**Phosphatidylethanolamine N-methyltransferase (PEMT), Homo sapiens**

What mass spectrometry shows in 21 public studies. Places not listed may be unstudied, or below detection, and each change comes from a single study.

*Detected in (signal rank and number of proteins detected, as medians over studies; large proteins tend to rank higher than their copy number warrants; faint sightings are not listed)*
  hepatocytes | #1700 of 3300 (3 studies, 1100 to 2000)
  liver | #2100 of 5000 (6 studies, 980 to 2400)
  primary hepatocytes | #3000 of 4900 (3 studies, 900 to 3000)
  HEK293 cells | #4600 of 6900 (2 studies, 3800 to 5300)
  iPSC-derived neurons | #5000 of 8200 (2 studies, 4300 to 5700)
  liver sinusoidal endothelial cells | #4700 of 6800 (1 study)

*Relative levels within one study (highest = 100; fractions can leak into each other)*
  hepatocytes 100, liver sinusoidal endothelial cells 2, hepatic stellate cells 2
  fractions of neural stem cells: whole 100, nucleus 72, cytosol 49

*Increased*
  rosiglitazone vs solvent control [adipocytes differentiated in culture from stromal vascular fraction cells of human subcutaneous adipose tissue]: 80x (n=7)
  rosiglitazone vs DMSO (8 days) [in vitro differentiated human SGBS adipocytes]: 3.9x (n=3)
  10 µM TBBPA vs DMSO (8 days) [in vitro differentiated human SGBS adipocytes]: 2x (n=4)
  10 µM TBBPS vs DMSO (8 days) [in vitro differentiated human SGBS adipocytes]: 2.2x (n=4)
  10 µM TCBPA vs DMSO (8 days) [in vitro differentiated human SGBS adipocytes]: 1.5x (n=4)
  10 µM TCBPS vs DMSO (8 days) [in vitro differentiated human SGBS adipocytes]: 2x (n=4)

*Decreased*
  lymphocyte-rich hepatocellular carcinoma vs adjacent normal tissue [formalin-fixed paraffin-embedded liver tissue from patients with hepatocellular carcinoma]: 2.7x (n=13)
  hepatocellular carcinoma tumor vs adjacent non-tumorous liver [immune cell-depleted cell pellets (tumor, hepatocyte and stromal cells) from liver tissue of patients with hepatocellular carcinoma]: 3.4x (n=29)
  TBXT-inhibiting DARPin D4 vs control DARPin E3_5, both with IGFBP3 knockout [human UM-Chor1 chordoma cells expressing Cas9]: 1.6x (n=3)

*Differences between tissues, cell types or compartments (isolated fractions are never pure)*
  hepatic stellate cells vs hepatocytes [Homo sapiens]: 58x lower (n=3)
  liver sinusoidal endothelial cells vs hepatocytes [Homo sapiens]: 41x lower (n=3)